Protein content of TGF-β1-stimulated human MRC-5 lung fibroblasts (rows 1–212 of 1272)

MRC-5 is a fibroblast line derived from human fetal lung. Here the cells were stimulated with transforming growth factor β1 (TGF-β1), a cytokine that drives fibroblasts toward a matrix-producing, fibrotic state, and served as the untreated reference in a study of the plant flavonoid baicalein. Proteins were measured by SILAC-labelled LC-MS/MS of whole-cell lysates.

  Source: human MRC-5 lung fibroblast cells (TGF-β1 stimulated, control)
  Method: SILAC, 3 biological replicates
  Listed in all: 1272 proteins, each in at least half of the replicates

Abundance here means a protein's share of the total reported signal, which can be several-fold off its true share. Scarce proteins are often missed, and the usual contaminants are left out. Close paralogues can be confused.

| Symbol | Accession | Description | Share (%) |
| --- | --- | --- | --- |
| VIM | P08670 | Vimentin | 11 |
| FN1 | P02751 | Fibronectin | 8.1 |
| ACTG1 | P63261 | Actin, cytoplasmic 2 | 6.5 |
| COL6A3 | P12111 | Collagen alpha-3(VI) chain | 4.7 |
| MYH9 | P35579 | Myosin-9 | 2.9 |
| LGALS1 | P09382 | Galectin-1 | 1.8 |
| FLNA | P21333 | Filamin-A | 1.8 |
| GAPDH | P04406 | Glyceraldehyde-3-phosphate dehydrogenase | 1.8 |
| TUBB4B | P68371 | Tubulin beta-4B chain | 1.8 |
| H4C1 | P62805 | Histone H4 | 1.8 |
| TUBA1C | Q9BQE3 | Tubulin alpha-1C chain | 1.7 |
| ANXA2/ANXA2P2 | P07355 | Annexin A2 | 1.7 |
| TNC | P24821 | Tenascin | 1.6 |
| LMNA | P02545 | Prelamin-A/C | 1.3 |
| HSPA5 | P11021 | Endoplasmic reticulum chaperone BiP | 1.1 |
| PKM | P14618 | Pyruvate kinase PKM | 1.1 |
| ANXA5 | P08758 | Annexin A5 | 1.1 |
| EEF1A1/EEF1A1P5 | P68104 | Elongation factor 1-alpha 1 | 0.93 |
| ACTN1 | P12814 | Alpha-actinin-1 | 0.86 |
| COL6A2 | P12110 | Collagen alpha-2(VI) chain | 0.82 |
| ENO1 | P06733 | Alpha-enolase | 0.78 |
| COL6A1 | P12109 | Collagen alpha-1(VI) chain | 0.77 |
| CKAP4 | Q07065 | Cytoskeleton-associated protein 4 | 0.74 |
| FLNC | Q14315 | Filamin-C | 0.72 |
| HSP90B1 | P14625 | Endoplasmin | 0.72 |
| FBN1 | P35555 | Fibrillin-1 | 0.66 |
| HSPA8 | P11142 | Heat shock cognate 71 kDa protein | 0.62 |
| H2AC14/H2AC12/H2AJ/… | Q99878 | Histone H2A type 1-J | 0.51 |
| TPI1 | P60174 | Triosephosphate isomerase | 0.5 |
| VCL | P18206 | Vinculin | 0.48 |
| P4HB | P07237 | Protein disulfide-isomerase | 0.48 |
| EMILIN1 | Q9Y6C2 | EMILIN-1 | 0.46 |
| SERPINH1 | P50454 | Serpin H1 | 0.46 |
| PFN1 | P07737 | Profilin-1 | 0.45 |
| TAGLN2 | P37802 | Transgelin-2 | 0.44 |
| TGFBI | Q15582 | Transforming growth factor-beta-induced protein ig-h3 | 0.43 |
| TAGLN | Q01995 | Transgelin | 0.43 |
| HSP90AB1 | P08238 | Heat shock protein HSP 90-beta | 0.43 |
| LDHA | P00338 | L-lactate dehydrogenase A chain | 0.42 |
| PDIA3 | P30101 | Protein disulfide-isomerase A3 | 0.41 |
| S100A6 | P06703 | Protein S100-A6 | 0.4 |
| H3C15 | Q71DI3 | Histone H3.2 | 0.4 |
| CLTC | Q00610 | Clathrin heavy chain 1 | 0.39 |
| MYL6 | P60660 | Myosin light polypeptide 6 | 0.39 |
| ALDOA | P04075 | Fructose-bisphosphate aldolase A | 0.38 |
| PPIA | P62937 | Peptidyl-prolyl cis-trans isomerase A | 0.36 |
| TUBB | P07437 | Tubulin beta chain | 0.35 |
| CALR | P27797 | Calreticulin | 0.35 |
| HSPG2 | P98160 | Basement membrane-specific heparan sulfate proteoglycan core protein | 0.35 |
| PLEC | Q15149 | Plectin | 0.34 |
| RPS27A | P62979 | Ubiquitin-ribosomal protein eS31 fusion protein | 0.33 |
| MSN | P26038 | Moesin | 0.32 |
| H2BC13/H2BC14/H2BC15/… | Q99880 | Histone H2B type 1-L | 0.31 |
| DKFZp686J1372 | Q5HYB6 | Epididymis luminal protein 189 | 0.3 |
| PGK1 | P00558 | Phosphoglycerate kinase 1 | 0.3 |
| COL12A1 | Q99715 | Collagen alpha-1(XII) chain | 0.29 |
| AHNAK | Q09666 | Neuroblast differentiation-associated protein AHNAK | 0.29 |
| ANXA6 | P08133 | Annexin A6 | 0.28 |
| CFL1 | P23528 | Cofilin-1 | 0.28 |
| HSPB1 | P04792 | Heat shock protein beta-1 | 0.26 |
| RTN4 | Q9NQC3 | Reticulon-4 | 0.25 |
| TLN1 | Q9Y490 | Talin-1 | 0.25 |
| CALM3/CALM2/CALM1 | P0DP25 | Calmodulin-3 | 0.24 |
| TMSB4X | P62328 | Thymosin beta-4 | 0.24 |
| PRDX1 | Q06830 | Peroxiredoxin-1 | 0.23 |
| EEF2 | P13639 | Elongation factor 2 | 0.23 |
| YWHAZ | P63104 | 14-3-3 protein zeta/delta | 0.22 |
| MYL12A/MYL12B | P19105 | Myosin regulatory light chain 12A | 0.22 |
| CTSB | P07858 | Cathepsin B | 0.22 |
| CD44 | P16070 | CD44 antigen | 0.21 |
| CANX | P27824 | Calnexin | 0.21 |
| ACTN4 | O43707 | Alpha-actinin-4 | 0.21 |
| CALD1 | Q05682 | Caldesmon | 0.21 |
| RRBP1 | Q9P2E9 | Ribosome-binding protein 1 | 0.2 |
| PRDX6 | P30041 | Peroxiredoxin-6 | 0.19 |
| TPM4 | P67936 | Tropomyosin alpha-4 chain | 0.19 |
| YWHAE | P62258 | 14-3-3 protein epsilon | 0.19 |
| VCP | P55072 | Transitional endoplasmic reticulum ATPase | 0.19 |
| GANAB | Q14697 | Neutral alpha-glucosidase AB | 0.19 |
| TUBB2A | Q13885 | Tubulin beta-2A chain | 0.19 |
| UCHL1 | P09936 | Ubiquitin carboxyl-terminal hydrolase isozyme L1 | 0.18 |
| TKT | P29401 | Transketolase | 0.17 |
| CAVIN1 | Q6NZI2 | Caveolae-associated protein 1 | 0.17 |
| FHOD1 | Q9Y613 | FH1/FH2 domain-containing protein 1 | 0.17 |
| TXN | P10599 | Thioredoxin | 0.16 |
| G6PD | P11413 | Glucose-6-phosphate 1-dehydrogenase | 0.16 |
| DPYSL2 | Q16555 | Dihydropyrimidinase-related protein 2 | 0.16 |
| HSP90AA1 | P07900 | Heat shock protein HSP 90-alpha | 0.16 |
| PPIB | P23284 | Peptidyl-prolyl cis-trans isomerase B | 0.16 |
| IQGAP1 | P46940 | Ras GTPase-activating-like protein IQGAP1 | 0.16 |
| PGAM1/PGAM2 | P18669 | Phosphoglycerate mutase 1 | 0.15 |
| P4HA2 | O15460 | Prolyl 4-hydroxylase subunit alpha-2 | 0.15 |
| HNRNPA2B1 | P22626 | Heterogeneous nuclear ribonucleoproteins A2/B1 | 0.14 |
| PDIA4 | P13667 | Protein disulfide-isomerase A4 | 0.14 |
| TUBA1B/TUBA4A | P68363 | Tubulin alpha-1B chain | 0.14 |
| CALU | O43852 | Calumenin | 0.14 |
| FSCN1 | Q16658 | Fascin | 0.14 |
| ATP5F1B | P06576 | ATP synthase F(1) complex subunit beta, mitochondrial | 0.14 |
| DYNC1H1 | Q14204 | Cytoplasmic dynein 1 heavy chain 1 | 0.14 |
| STOM | P27105 | Stomatin | 0.14 |
| LTBP1 | Q14766 | Latent-transforming growth factor beta-binding protein 1 | 0.14 |
| CAP1 | Q01518 | Adenylyl cyclase-associated protein 1 | 0.13 |
| COL1A1 | P02452 | Collagen alpha-1(I) chain | 0.13 |
| RCN1 | Q15293 | Reticulocalbin-1 | 0.13 |
| GSN | P06396 | Gelsolin | 0.13 |
| CLIC4 | Q9Y696 | Chloride intracellular channel protein 4 | 0.13 |
| MVP | Q14764 | Major vault protein | 0.12 |
| EEF1D | P29692 | Elongation factor 1-delta | 0.12 |
| PDIA6 | Q15084 | Protein disulfide-isomerase A6 | 0.11 |
| S100A11 | P31949 | Protein S100-A11 | 0.11 |
| GDI2 | P50395 | Rab GDP dissociation inhibitor beta | 0.11 |
| ATP5F1A | P25705 | ATP synthase F(1) complex subunit alpha, mitochondrial | 0.11 |
| ANXA1 | P04083 | Annexin A1 | 0.11 |
| THBS1 | P07996 | Thrombospondin-1 | 0.11 |
| PRDX4 | Q13162 | Peroxiredoxin-4 | 0.11 |
| SEPTIN11 | Q9NVA2 | Septin-11 | 0.11 |
| MAP4 | P27816 | Microtubule-associated protein 4 | 0.1 |
| EEF1G | P26641 | Elongation factor 1-gamma | 0.1 |
| CAPNS1 | P04632 | Calpain small subunit 1 | 0.1 |
| HNRNPK | P61978 | Heterogeneous nuclear ribonucleoprotein K | 0.1 |
| TUBB3 | Q13509 | Tubulin beta-3 chain | 0.1 |
| ARF4 | P18085 | ADP-ribosylation factor 4 | 0.1 |
| TGM2 | P21980 | Protein-glutamine gamma-glutamyltransferase 2 | 0.099 |
| CD59 | P13987 | CD59 glycoprotein | 0.098 |
| MYH10 | P35580 | Myosin-10 | 0.097 |
| NPM1 | P06748 | Nucleophosmin | 0.097 |
| RACK1 | P63244 | Small ribosomal subunit protein RACK1 | 0.096 |
| TPP1 | O14773 | Tripeptidyl-peptidase 1 | 0.096 |
| RPN1 | P04843 | Dolichyl-diphosphooligosaccharide--protein glycosyltransferase subunit 1 | 0.096 |
| TUBB6 | Q9BUF5 | Tubulin beta-6 chain | 0.095 |
| YWHAB | P31946 | 14-3-3 protein beta/alpha | 0.092 |
| ACTR3 | P61158 | Actin-related protein 3 | 0.09 |
| CAPN2 | P17655 | Calpain-2 catalytic subunit | 0.09 |
| NME2/NME2P1 | P22392 | Nucleoside diphosphate kinase B | 0.089 |
| WDR1 | O75083 | WD repeat-containing protein 1 | 0.089 |
| GNB1 | P62873 | Guanine nucleotide-binding protein G(I)/G(S)/G(T) subunit beta-1 | 0.088 |
| COL4A1 | P02462 | Collagen alpha-1(IV) chain | 0.088 |
| EIF4A1 | P60842 | Eukaryotic initiation factor 4A-I | 0.088 |
| RPS18 | P62269 | Small ribosomal subunit protein uS13 | 0.088 |
| RPS3 | P23396 | Small ribosomal subunit protein uS3 | 0.087 |
| PALLD | Q8WX93 | Palladin | 0.087 |
| CLIC1 | O00299 | Chloride intracellular channel protein 1 | 0.086 |
| ITGB1 | P05556 | Integrin beta-1 | 0.085 |
| TXNDC5 | Q8NBS9 | Thioredoxin domain-containing protein 5 | 0.084 |
| RPL4 | P36578 | Large ribosomal subunit protein uL4 | 0.082 |
| TUBB8 | Q3ZCM7 | Tubulin beta-8 chain | 0.082 |
| RPSA | P08865 | Small ribosomal subunit protein uS2 | 0.081 |
| HSPD1 | P10809 | 60 kDa heat shock protein, mitochondrial | 0.081 |
| FKBP10 | Q96AY3 | Peptidyl-prolyl cis-trans isomerase FKBP10 | 0.08 |
| GSTP1 | P09211 | Glutathione S-transferase P | 0.078 |
| PLOD2 | O00469 | Procollagen-lysine,2-oxoglutarate 5-dioxygenase 2 | 0.076 |
| CTSD | P07339 | Cathepsin D | 0.076 |
| TPM2 | P07951 | Tropomyosin beta chain | 0.075 |
| SH3BGRL3 | Q9H299 | SH3 domain-binding glutamic acid-rich-like protein 3 | 0.074 |
| RNH1 | P13489 | Ribonuclease inhibitor | 0.074 |
| CYB5R3 | P00387 | NADH-cytochrome b5 reductase 3 | 0.073 |
| LDHB | P07195 | L-lactate dehydrogenase B chain | 0.073 |
| PLIN3 | O60664 | Perilipin-3 | 0.073 |
| RPL13 | P26373 | Large ribosomal subunit protein eL13 | 0.073 |
| HSPA9 | P38646 | Stress-70 protein, mitochondrial | 0.072 |
| PSAP | P07602 | Prosaposin | 0.071 |
| CSRP1 | P21291 | Cysteine and glycine-rich protein 1 | 0.071 |
| RPL7 | P18124 | Large ribosomal subunit protein uL30 | 0.071 |
| SEC22B | O75396 | Vesicle-trafficking protein SEC22b | 0.071 |
| GPI | P06744 | Glucose-6-phosphate isomerase | 0.07 |
| YWHAQ | P27348 | 14-3-3 protein theta | 0.069 |
| MYOF | Q9NZM1 | Myoferlin | 0.068 |
| CNN2 | Q99439 | Calponin-2 | 0.068 |
| PGD | P52209 | 6-phosphogluconate dehydrogenase, decarboxylating | 0.066 |
| RPS8 | P62241 | Small ribosomal subunit protein eS8 | 0.065 |
| RHOC | P08134 | Rho-related GTP-binding protein RhoC | 0.065 |
| UGDH | O60701 | UDP-glucose 6-dehydrogenase | 0.064 |
| MYLK | Q15746 | Myosin light chain kinase, smooth muscle | 0.062 |
| EHD2 | Q9NZN4 | EH domain-containing protein 2 | 0.062 |
| ARHGDIA | P52565 | Rho GDP-dissociation inhibitor 1 | 0.061 |
| SND1 | Q7KZF4 | Staphylococcal nuclease domain-containing protein 1 | 0.061 |
| HNRNPA1/HNRNPA1L2/HNRNPA1L3 | P09651 | Heterogeneous nuclear ribonucleoprotein A1 | 0.06 |
| CCT2 | P78371 | T-complex protein 1 subunit beta | 0.06 |
| PDLIM1 | O00151 | PDZ and LIM domain protein 1 | 0.059 |
| RPS9 | P46781 | Small ribosomal subunit protein uS4 | 0.058 |
| VDAC1 | P21796 | Non-selective voltage-gated ion channel VDAC1 | 0.058 |
| LAMP1 | P11279 | Lysosome-associated membrane glycoprotein 1 | 0.058 |
| PHGDH | O43175 | D-3-phosphoglycerate dehydrogenase | 0.058 |
| HYOU1 | Q9Y4L1 | Hypoxia up-regulated protein 1 | 0.058 |
| ZYX | Q15942 | Zyxin | 0.057 |
| COL1A2 | P08123 | Collagen alpha-2(I) chain | 0.057 |
| TXNRD1 | Q16881 | Thioredoxin reductase 1, cytoplasmic | 0.057 |
| VAT1 | Q99536 | Synaptic vesicle membrane protein VAT-1 homolog | 0.056 |
| GARS1 | P41250 | Glycine--tRNA ligase | 0.056 |
| HNRNPH1 | P31943 | Heterogeneous nuclear ribonucleoprotein H | 0.055 |
| UBA1 | P22314 | Ubiquitin-like modifier-activating enzyme 1 | 0.055 |
| VDAC2 | P45880 | Non-selective voltage-gated ion channel VDAC2 | 0.055 |
| PCBP1 | Q15365 | Poly(rC)-binding protein 1 | 0.054 |
| EIF5A/EIF5AL1/EIF5A2 | P63241 | Eukaryotic translation initiation factor 5A-1 | 0.054 |
| RPLP0/RPLP0P6 | P05388 | Large ribosomal subunit protein uL10 | 0.054 |
| MYO1C | O00159 | Unconventional myosin-Ic | 0.053 |
| PRKCSH | P14314 | Glucosidase 2 subunit beta | 0.053 |
| RPL3 | P39023 | Large ribosomal subunit protein uL3 | 0.053 |
| CDH13 | P55290 | Cadherin-13 | 0.053 |
| KPNB1 | Q14974 | Importin subunit beta-1 | 0.052 |
| RAN | P62826 | GTP-binding nuclear protein Ran | 0.052 |
| CCT3 | P49368 | T-complex protein 1 subunit gamma | 0.052 |
| SEPTIN9 | Q9UHD8 | Septin-9 | 0.052 |
| PFKP | Q01813 | ATP-dependent 6-phosphofructokinase, platelet type | 0.052 |
| RPS4X | P62701 | Small ribosomal subunit protein eS4, X isoform | 0.05 |
| PRKDC | P78527 | DNA-dependent protein kinase catalytic subunit | 0.05 |
| RPL8 | P62917 | Large ribosomal subunit protein uL2 | 0.05 |
| CAPZA1 | P52907 | F-actin-capping protein subunit alpha-1 | 0.049 |
| MDH2 | P40926 | Malate dehydrogenase, mitochondrial | 0.049 |
| HSPA1B/HSPA1A | P0DMV9 | Heat shock 70 kDa protein 1B | 0.049 |
| YBX1 | P67809 | Y-box-binding protein 1 | 0.049 |
| NONO | Q15233 | Non-POU domain-containing octamer-binding protein | 0.049 |

Vimentin and fibronectin lead the list, and other abundant extracellular matrix proteins also rank high, namely collagen VI chains, tenascin, fibrillin-1 and TGF-β-induced protein ig-h3. Such a matrix-heavy profile is typical of fibroblasts responding to TGF-β1. Collagen-processing chaperones such as serpin H1 and protein disulfide-isomerase also rank high.